**Neurospora crassa ace-8 (Pyruvate kinase)**

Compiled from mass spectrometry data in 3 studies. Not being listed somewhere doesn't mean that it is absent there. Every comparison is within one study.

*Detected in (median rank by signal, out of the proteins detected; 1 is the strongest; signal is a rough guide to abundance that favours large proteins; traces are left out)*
mycelium: rank 13 of 3600 (1 study)
cultured cells: rank 22 of 3200 (2 studies, 14 to 30)
conidia: rank 62 of 3600 (1 study)